Pseudomonas aeruginosa dsbC (Thiol:disulfide interchange protein)

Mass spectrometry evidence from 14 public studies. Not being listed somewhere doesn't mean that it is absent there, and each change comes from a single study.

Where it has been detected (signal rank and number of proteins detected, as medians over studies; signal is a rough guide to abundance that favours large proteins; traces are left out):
- cultured cells  rank 920 of 3000 (9 studies, middle half 650 to 1100)
- cultured cells (Pseudomonas aeruginosa with Pseudomonas phage phiKZ)  rank 970 of 3000 (2 studies, 620 to 1300)
- intracellular in epithelial cells (Pseudomonas aeruginosa with Homo sapiens)  rank 1400 of 4200 (1 study)
- cultured cells (Pseudomonas aeruginosa with Pseudomonas phage WCHPA-P1)  rank 1600 of 3400 (1 study)

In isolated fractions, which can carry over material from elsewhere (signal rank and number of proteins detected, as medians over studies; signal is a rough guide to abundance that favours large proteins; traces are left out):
- cultured cells, soluble fraction  rank 390 of 2200 (1 study)
- cultured cells, cell surface  rank 260 of 930 (1 study)

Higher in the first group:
- transition to carbon starvation (immediately after switch) vs 48 h nitrogen starvation [Pseudomonas aeruginosa UCBPP-PA14 cells in MOPS minimal medium]: 4.8× (n=4)
- nutrient-replete growth vs 48 h nitrogen starvation [Pseudomonas aeruginosa UCBPP-PA14 cells in MOPS minimal medium]: 65× (n=4)

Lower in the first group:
- aztreonam (4 h) vs untreated 4 h control [Pseudomonas aeruginosa clinical isolate LESB58 grown in cation-adjusted Mueller-Hinton broth]: 2.5× (n=4)
- carbenicillin (4 h) vs untreated 4 h control [Pseudomonas aeruginosa clinical isolate LESB58 grown in cation-adjusted Mueller-Hinton broth]: 1.8× (n=4)
- piperacillin (4 h) vs untreated 4 h control [Pseudomonas aeruginosa clinical isolate LESB58 grown in cation-adjusted Mueller-Hinton broth]: 2.7× (n=4)